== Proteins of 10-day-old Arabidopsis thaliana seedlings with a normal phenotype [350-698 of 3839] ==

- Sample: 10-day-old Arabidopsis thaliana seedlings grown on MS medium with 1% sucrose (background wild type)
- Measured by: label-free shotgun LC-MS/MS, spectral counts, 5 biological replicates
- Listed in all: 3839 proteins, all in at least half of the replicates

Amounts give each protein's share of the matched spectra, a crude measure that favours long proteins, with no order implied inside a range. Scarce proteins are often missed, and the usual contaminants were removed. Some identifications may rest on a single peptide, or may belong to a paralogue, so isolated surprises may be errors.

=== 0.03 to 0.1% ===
AAC2 (ADP,ATP carrier protein 2, mitochondrial); ABCE2 (ABC transporter E family member 2); ABCG36 (ABC transporter G family member 36); accD (Acetyl-coenzyme A carboxylase carboxyl transferase subunit beta, chloroplastic); ACCT2 (Acetyl-CoA acetyltransferase 2); ACLB-1 (ATP-citrate synthase beta chain protein 1); ACLB-2 (ATP-citrate synthase beta chain protein 2); ACO4 (1-aminocyclopropane-1-carboxylate oxidase 4); ACR11 (ACT domain-containing protein ACR11); ACX1 (Peroxisomal acyl-coenzyme A oxidase 1); ACX3 (Acyl-coenzyme A oxidase 3, peroxisomal); AER (NADPH-dependent oxidoreductase 2-alkenal reductase); AHA11 (ATPase 11, plasma membrane-type); AHA3 (ATPase 3, plasma membrane-type); AHASS1 (Acetolactate synthase small subunit 1, chloroplastic); AIM1 (Peroxisomal fatty acid beta-oxidation multifunctional protein AIM1); AKHSDH1 (Bifunctional aspartokinase/homoserine dehydrogenase 1, chloroplastic); AKHSDH2 (Bifunctional aspartokinase/homoserine dehydrogenase 2, chloroplastic); AKR2A (Ankyrin repeat domain-containing protein 2A); ALDH2B4 (Aldehyde dehydrogenase family 2 member B4, mitochondrial); ALDH5F1 (Succinate-semialdehyde dehydrogenase, mitochondrial); ALS (Acetolactate synthase, chloroplastic).
AMY3 (Alpha-amylase 3, chloroplastic); ANN2 (Annexin D2); APA1 (Aspartic proteinase A1); APS2 (ATP sulfurylase 2); APT1 (Adenine phosphoribosyltransferase 1, chloroplastic); APX3 (L-ascorbate peroxidase 3); APXT (L-ascorbate peroxidase T, chloroplastic); ASN2 (Asparagine synthetase [glutamine-hydrolyzing] 2); ASP1 (Aspartate aminotransferase, mitochondrial); At1g02150 (Pentatricopeptide repeat-containing protein At1g02150); At1g09310 (Protein of unknown function, DUF538); At1g10510 (RNI-like superfamily protein); At1g13930 (Nodulin-related protein 2); At1g14810 (semialdehyde dehydrogenase family protein); At1g17220 (Translation initiation factor IF-2, chloroplastic); At1g29670 (GDSL esterase/lipase At1g29670); At1g29880 (Glycine--tRNA ligase, mitochondrial 1); At1g33590 (Leucine-rich repeat (LRR) family protein); AT1G45201.1 (triacylglycerol lipase-like 1); AT1G48860.2 (RNA 3'-terminal phosphate cyclase/enolpyruvate transferase, alpha/beta); At1g52510 (alpha/beta-Hydrolases superfamily protein); At1g54780 (UPF0603 protein At1g54780, chloroplastic).
At1g56110 (homolog of nucleolar protein NOP56); At1g60710 (Probable aldo-keto reductase 4); At1g62020 (Coatomer subunit alpha-1); At1g62780 (unknown protein); At1g66430 (Probable fructokinase-6, chloroplastic); AT1G70770.1 (Protein of unknown function DUF2359, transmembrane); At1g73110 (P-loop containing nucleoside triphosphate hydrolases superfamily protein); At1g74260 (Probable phosphoribosylformylglycinamidine synthase, chloroplastic/mitochondrial); At1g78830 (EP1-like glycoprotein 2); At2g20420 (Succinate--CoA ligase [ADP-forming] subunit beta, mitochondrial); At2g27680 (NAD(P)-linked oxidoreductase superfamily protein); AT2G30200.1 (catalytics); At2g36580 (Pyruvate kinase family protein); AT2G37620.1 (actin 1); At2g37660 (Uncharacterized protein At2g37660, chloroplastic); At2g44640 (FUNCTIONS IN: molecular_function unknown); At2g45300 (3-phosphoshikimate 1-carboxyvinyltransferase, chloroplastic); At3g02760 (Histidine--tRNA ligase, cytoplasmic); At3g11710 (Lysine--tRNA ligase, cytoplasmic); At3g13930 (Dihydrolipoyllysine-residue acetyltransferase component 2 of pyruvate dehydrogenase complex, mitochondrial); At3g20820 (Leucine-rich repeat (LRR) family protein); At3g52300 (ATP synthase subunit d, mitochondrial).
At3g52990 (Pyruvate kinase family protein); At3g55410 (2-oxoglutarate dehydrogenase, E1 component); At3g58140 (Phenylalanine--tRNA ligase, chloroplastic/mitochondrial); At3g59780 (Rhodanese/Cell cycle control phosphatase superfamily protein); At3g62120 (Proline--tRNA ligase, cytoplasmic); At4g10320 (Isoleucine--tRNA ligase, cytoplasmic); At4g13780 (Methionine--tRNA ligase, cytoplasmic); At4g38220 (Peptidase M20/M25/M40 family protein); AT4G39960.1 (Molecular chaperone Hsp40/DnaJ family protein); At5g05010 (Coatomer subunit delta); At5g13450 (ATP synthase subunit O, mitochondrial); At5g14260 (Rubisco methyltransferase family protein); At5g14590 (Isocitrate dehydrogenase [NADP], chloroplastic/mitochondrial); At5g19510 (Elongation factor 1-beta 2); AT5G19820.1 (ARM repeat superfamily protein); At5g20950 (Glycosyl hydrolase family protein); At5g24690 (Protein of unknown function (DUF3411)); At5g26280 (TRAF-like family protein); At5g26710 (Glutamate--tRNA ligase, cytoplasmic); At5g27470 (Serine--tRNA ligase, cytoplasmic); At5g36230 (ARM repeat superfamily protein); AT5G36790.1 (Haloacid dehalogenase-like hydrolase (HAD) superfamily protein).
AT5G56350.1 (Pyruvate kinase family protein); At5g58330 (Malate dehydrogenase [NADP], chloroplastic); At5g63680 (Pyruvate kinase family protein); ATJ3 (Chaperone protein dnaJ 3); ATPC (ATP synthase subunit gamma, mitochondrial); atpF (ATP synthase subunit b, chloroplastic); AVP1 (Pyrophosphate-energized vacuolar membrane proton pump 1); BCA4 (Beta carbonic anhydrase 4); BFRUCT3 (Acid beta-fructofuranosidase 3, vacuolar); BGLU21 (Beta-glucosidase 21); BGLU22 (Beta-glucosidase 22); BXL1 (Beta-D-xylosidase 1); CAC2 (Biotin carboxylase, chloroplastic); CAD9 (Probable cinnamyl alcohol dehydrogenase 9); CARA (Carbamoyl phosphate synthase small chain, chloroplastic); CAT1 (Catalase-1); CCD1 (Carotenoid 9,10(9',10')-cleavage dioxygenase 1); CCOAOMT1 (Caffeoyl-CoA O-methyltransferase 1); CCT3 (T-complex protein 1 subunit gamma); CCT4 (T-complex protein 1 subunit delta); CCT6A (T-complex protein 1 subunit zeta 1); CCT7 (T-complex protein 1 subunit eta).
CCT8 (T-complex protein 1 subunit theta); CDC48D (Cell division control protein 48 homolog D); CGS1 (Cystathionine gamma-synthase 1, chloroplastic); CHLI2 (Magnesium-chelatase subunit ChlI-2, chloroplastic); CHLM (Magnesium protoporphyrin IX methyltransferase, chloroplastic); CLB (Calcium-dependent lipid-binding protein); CLPP6 (ATP-dependent Clp protease proteolytic subunit 6, chloroplastic); CLPR3 (ATP-dependent Clp protease proteolytic subunit-related protein 3, chloroplastic); CNX1 (Calnexin homolog 1); CORI3 (Cystine lyase CORI3); CPX1 (Coproporphyrinogen-III oxidase 1, chloroplastic); CRT1 (Calreticulin-1); CRT2 (Calreticulin-2); CSY4 (Citrate synthase 4, mitochondrial); CYC1-1 (Cytochrome c1 1, heme protein, mitochondrial); CYP18-4 (Peptidyl-prolyl cis-trans isomerase CYP18-4); CYP73A5 (Trans-cinnamate 4-monooxygenase); CYSC1 (Bifunctional L-3-cyanoalanine synthase/cysteine synthase C1, mitochondrial); CYTB5-E (Cytochrome b5 isoform E); DEGP1 (Protease Do-like 1, chloroplastic); DHAD (Dihydroxy-acid dehydratase, chloroplastic); DHAR1 (Glutathione S-transferase DHAR1, mitochondrial).
DIM (Delta(24)-sterol reductase); DRP1A (Phragmoplastin DRP1A); EBP1 (ERBB-3 BINDING PROTEIN 1); EIF(ISO)4G1 (Eukaryotic translation initiation factor isoform 4G-1); ELF5A-2 (Eukaryotic translation initiation factor 5A-2); EMB1467 (NADH dehydrogenase [ubiquinone] iron-sulfur protein 1, mitochondrial); EMB2360 (Glutathione reductase, chloroplastic); EMB3003 (Dihydrolipoyllysine-residue acetyltransferase component 5 of pyruvate dehydrogenase complex, chloroplastic); EMB86 (Alanine--tRNA ligase, chloroplastic/mitochondrial); F3H (Naringenin,2-oxoglutarate 3-dioxygenase); FAB2 (Stearoyl-[acyl-carrier-protein] 9-desaturase 7, chloroplastic); FBA3 (Fructose-bisphosphate aldolase 3, chloroplastic); FDH1 (Formate dehydrogenase, chloroplastic/mitochondrial); FIB2 (rRNA 2'-O-methyltransferase fibrillarin 2); FMT (Clustered mitochondria protein); FTSZ1 (Cell division protein FtsZ homolog 1, chloroplastic); FTSZ2-1 (Cell division protein FtsZ homolog 2-1, chloroplastic); FTSZ2-2 (Cell division protein FtsZ homolog 2-2, chloroplastic); FUM1 (Fumarate hydratase 1, mitochondrial); GAD2 (Glutamate decarboxylase 2); GAMMACA2 (Gamma carbonic anhydrase 2, mitochondrial); GBSS1 (Granule-bound starch synthase 1, chloroplastic/amyloplastic).
GDH2 (Glutamate dehydrogenase 2); GLN1-2 (Glutamine synthetase cytosolic isozyme 1-2); GLO5 (Glycolate oxidase 3); GLYK (D-glycerate 3-kinase, chloroplastic); GRF11 (14-3-3-like protein GF14 omicron); GSH1 (Glutamate--cysteine ligase, chloroplastic); GSH2 (Glutathione synthetase, chloroplastic); GSL-OH (Probable 2-oxoacid dependent dioxygenase); GSTF2 (Glutathione S-transferase F2); GSTL3 (Glutathione S-transferase L3); GSTU19 (Glutathione S-transferase U19); GWD3 (Phosphoglucan, water dikinase, chloroplastic); H2B (Histone H2B.6); HACL (2-hydroxyacyl-CoA lyase); HISN4 (Imidazole glycerol phosphate synthase hisHF, chloroplastic); HOL1 (Thiocyanate methyltransferase 1); HSP70-5 (Heat shock 70 kDa protein 5); HXK1 (Hexokinase-1); IDH5 (Isocitrate dehydrogenase [NAD] catalytic subunit 5, mitochondrial); IIL1 (3-isopropylmalate dehydratase large subunit, chloroplastic); ILA (Protein ILITYHIA); IMPA2 (Importin subunit alpha-2).
IPMS1 (2-isopropylmalate synthase 1, chloroplastic); IPMS2 (2-isopropylmalate synthase 2, chloroplastic); JAL33 (Jacalin-related lectin 33); JAL35 (Jacalin-related lectin 35); KAS1 (3-oxoacyl-[acyl-carrier-protein] synthase I, chloroplastic); KAT5 (3-ketoacyl-CoA thiolase 5, peroxisomal); KEA1 (K(+) efflux antiporter 1, chloroplastic); LAP1 (Leucine aminopeptidase 1); LHCA1 (Chlorophyll a-b binding protein 6, chloroplastic); LHCB4.3 (Chlorophyll a-b binding protein CP29.3, chloroplastic); LIL3.1 (Light-harvesting complex-like protein 3 isotype 1, chloroplastic); LOX1 (Linoleate 9S-lipoxygenase 1); LPA3 (Protein LPA3); MDH2 (Malate dehydrogenase 2, cytoplasmic); MET1 (Protein MET1, chloroplastic); MLP34 (MLP-like protein 34); MOD1 (Enoyl-[acyl-carrier-protein] reductase [NADH], chloroplastic); MPPalpha2 (Probable mitochondrial-processing peptidase subunit alpha-2, chloroplastic/mitochondrial); MPT3 (Mitochondrial phosphate carrier protein 3, mitochondrial); MRF3 (MA3 DOMAIN-CONTAINING TRANSLATION REGULATORY FACTOR 3); MS3 (5-methyltetrahydropteroyltriglutamate--homocysteine methyltransferase 3, chloroplastic); MTHFR2 (Methylenetetrahydrofolate reductase (NADH) 2).
NAA15 (N-terminal acetyltransferase A complex auxiliary subunit NAA15); NAD-ME2 (NAD-dependent malic enzyme 2, mitochondrial); NADP-ME2 (NADP-dependent malic enzyme 2); NAP1;1 (Nucleosome assembly protein 1;1); ndhH (NAD(P)H-quinone oxidoreductase subunit H, chloroplastic); NDK1 (Nucleoside diphosphate kinase 1); NIT1 (Nitrilase 1); NMT2 (Phosphoethanolamine N-methyltransferase 2); NRS/ER (Bifunctional dTDP-4-dehydrorhamnose 3,5-epimerase/dTDP-4-dehydrorhamnose reductase); NSP4 (Thiohydroximate-O-sulfate sulfur/sulfate-lyase (nitrile-forming) NSP4); NTRC (NADPH-dependent thioredoxin reductase 3); NUCL1 (Nucleolin 1); NUDT3 (Nudix hydrolase 3); OMT1 (Flavone 3'-O-methyltransferase 1); OPR1 (12-oxophytodienoate reductase 1); OSCA3.1 (Hyperosmolality-gated Ca2+ permeable channel 3.1); OVA6 (Proline--tRNA ligase, chloroplastic/mitochondrial); P23-1 (Co-chaperone protein p23-1); P5CSB (Delta-1-pyrroline-5-carboxylate synthase B); PAA1 (Proteasome subunit alpha type-6-A); PAB1 (Proteasome subunit alpha type-2-A); PAB4 (Polyadenylate-binding protein 4).
PAF1 (Proteasome subunit alpha type-1-A); PAP1 (Probable plastid-lipid-associated protein 1, chloroplastic); PAP2 (Probable plastid-lipid-associated protein 2, chloroplastic); PAP6 (Plastid-lipid-associated protein 6, chloroplastic); PATL1 (Patellin-1); PATL2 (Patellin-2); PBP2 (PYK10-binding protein 2); PCAP1 (Plasma membrane-associated cation-binding protein 1); PDH-E1 ALPHA (Pyruvate dehydrogenase E1 component subunit alpha-3, chloroplastic); PDIL1-4 (Protein disulfide isomerase-like 1-4); PDIL2-1 (Protein disulfide-isomerase like 2-1); PDX11 (Pyridoxal 5'-phosphate synthase subunit PDX1.1); PDX13 (Pyridoxal 5'-phosphate synthase subunit PDX1.3); PER12 (Peroxidase 12); PER32 (Peroxidase 32); PER34 (Peroxidase 34); petB (Cytochrome b6); petC (Cytochrome b6-f complex iron-sulfur subunit, chloroplastic); PFP-ALPHA1 (Pyrophosphate--fructose 6-phosphate 1-phosphotransferase subunit alpha 1); PFP-BETA1 (Pyrophosphate--fructose 6-phosphate 1-phosphotransferase subunit beta 1); PGIC (Glucose-6-phosphate isomerase, cytosolic); PMDH1 (Malate dehydrogenase 1, peroxisomal).
PNP1 (Polyribonucleotide nucleotidyltransferase 1, chloroplastic); POP2 (Gamma-aminobutyrate transaminase POP2, mitochondrial); PORB (Protochlorophyllide reductase B, chloroplastic); PPA6 (Soluble inorganic pyrophosphatase 6, chloroplastic); PPDK (Pyruvate, phosphate dikinase 1, chloroplastic); PREP2 (Presequence protease 2, chloroplastic/mitochondrial); PRXIIE (Peroxiredoxin-2E, chloroplastic); psaB (Photosystem I P700 chlorophyll a apoprotein A2); PSAE2 (Photosystem I reaction center subunit IV B, chloroplastic); PSAF (Photosystem I reaction center subunit III, chloroplastic); PSAT1 (Phosphoserine aminotransferase 1, chloroplastic); PSBQ2 (Oxygen-evolving enhancer protein 3-2, chloroplastic); PUR5 (Phosphoribosylformylglycinamidine cyclo-ligase, chloroplastic); PURA (Adenylosuccinate synthetase, chloroplastic); RABD2B (Ras-related protein RABD2b); RABD2C (Ras-related protein RABD2c); RACK1A (Small ribosomal subunit protein RACK1z); RAF1.2 (Rubisco accumulation factor 1.2, chloroplastic); RBG8 (Glycine-rich RNA-binding protein 8); RGGB (RGG repeats nuclear RNA binding protein B); RGGC (RGG repeats nuclear RNA binding protein C); RGP2 (UDP-arabinopyranose mutase 2).
RHD3 (Protein ROOT HAIR DEFECTIVE 3); RHM2 (Trifunctional UDP-glucose 4,6-dehydratase/UDP-4-keto-6-deoxy-D-glucose 3,5-epimerase/UDP-4-keto-L-rhamnose-reductase RHM2); RHM3 (Trifunctional UDP-glucose 4,6-dehydratase/UDP-4-keto-6-deoxy-D-glucose 3,5-epimerase/UDP-4-keto-L-rhamnose-reductase RHM3); RPE (Ribulose-5-phosphate-3-epimerase, chloroplastic); RPL11B (Large ribosomal subunit protein uL5y/uL5x/uL5w); RPL12A (Large ribosomal subunit protein uL11z); RPL12B (Large ribosomal subunit protein uL11y); RPL13 (Large ribosomal subunit protein uL13c); RPL14B (Large ribosomal subunit protein eL14y); RPL15 (Large ribosomal subunit protein uL15c); RPL17B (Large ribosomal subunit protein uL22y); RPL6 (Large ribosomal subunit protein uL6c); RPL6A (Large ribosomal subunit protein eL6z); RPL6C (Large ribosomal subunit protein eL6x); RPL7AB (Large ribosomal subunit protein eL8y); RPL7B (Large ribosomal subunit protein uL30y); RPL9 (Large ribosomal subunit protein bL9c); RPN12A (26S proteasome non-ATPase regulatory subunit 8 homolog A); RPN2 (Dolichyl-diphosphooligosaccharide--protein glycosyltransferase subunit 2); RPN7 (26S proteasome non-ATPase regulatory subunit 6 homolog); rpoB (DNA-directed RNA polymerase subunit beta); RPP2A (Large ribosomal subunit protein P2z).
RPP2B (Large ribosomal subunit protein P2y); RPS13 (Small ribosomal subunit protein uS13c); RPS14A (Small ribosomal subunit protein uS11z); RPS14B (Small ribosomal subunit protein uS11y); RPS14C (Small ribosomal subunit protein uS11x); RPS15A (Small ribosomal subunit protein uS19u); RPS15D (Small ribosomal subunit protein uS19x); RPS16-1 (Small ribosomal subunit protein bS16cy); RPS17B (Small ribosomal subunit protein eS17y); RPS17D (Small ribosomal subunit protein eS17w); RPS18A (Small ribosomal subunit protein uS13z/uS13y/uS13x); RPS19A (Small ribosomal subunit protein eS19z); RPS19C (Small ribosomal subunit protein eS19x); rps3 (Small ribosomal subunit protein uS3c); RPS3AA (Small ribosomal subunit protein eS1z); RPS3C (Small ribosomal subunit protein uS3x); RPS4A (Small ribosomal subunit protein eS4z); RPS6A (Small ribosomal subunit protein eS6z); RPS6B (Small ribosomal subunit protein eS6y); RPS7A (Small ribosomal subunit protein eS7z); RPS7B (Small ribosomal subunit protein eS7y); RPSaA (Small ribosomal subunit protein uS2z).
RPT1A (26S proteasome regulatory subunit 7 homolog A); RPT2B (26S proteasome regulatory subunit 4 homolog B); RPT3 (26S proteasome regulatory subunit 6B homolog); RPT4B (26S proteasome regulatory subunit S10B homolog B); RPT5A (26S proteasome regulatory subunit 6A homolog A); RPT6A (26S proteasome regulatory subunit 8 homolog A); RRF (Ribosome-recycling factor, chloroplastic); S-ACP-DES5 (Stearoyl-[acyl-carrier-protein] 9-desaturase 5, chloroplastic); SBP1 (Selenium-binding protein 1); SBP2 (Selenium-binding protein 2); SBT1.7 (Subtilisin-like protease SBT1.7); SEC31B (Protein transport protein SEC31 homolog B); SPDSYN1 (Spermidine synthase 1); SQD1 (UDP-sulfoquinovose synthase, chloroplastic); STR1 (Thiosulfate/3-mercaptopyruvate sulfurtransferase 1, mitochondrial); SYNC1 (Asparagine--tRNA ligase, cytoplasmic 1); TCTP1 (Translationally-controlled tumor protein 1); THI1 (Thiamine thiazole synthase, chloroplastic); THRRS (Threonine--tRNA ligase, mitochondrial 1); TIC40 (Protein TIC 40, chloroplastic); TIC62 (Protein TIC 62, chloroplastic); TIF3F1 (Eukaryotic translation initiation factor 3 subunit F).
TIF3H1 (Eukaryotic translation initiation factor 3 subunit H); TIF3I1 (Eukaryotic translation initiation factor 3 subunit I); TKL-2 (Transketolase-2, chloroplastic); TOC159 (Translocase of chloroplast 159, chloroplastic); TOC75-3 (Protein TOC75-3, chloroplastic); TOM40-1 (Mitochondrial import receptor subunit TOM40-1); TS1 (Threonine synthase 1, chloroplastic); TSA1 (Tryptophan synthase alpha chain, chloroplastic); TWN2 (Valine--tRNA ligase, mitochondrial 1); UGD2 (UDP-glucose 6-dehydrogenase 2); UGD3 (UDP-glucose 6-dehydrogenase 3); UGT89C1 (Flavonol 7-O-rhamnosyltransferase); VCS (Enhancer of mRNA-decapping protein 4); VDAC1 (Mitochondrial outer membrane protein porin 1); VHA-a3 (V-type proton ATPase subunit a3); VIPP1 (Membrane-associated protein VIPP1, chloroplastic); XPO1 (Protein EXPORTIN 1A); XYLA (Xylose isomerase); ZDS1 (Zeta-carotene desaturase, chloroplastic/chromoplastic).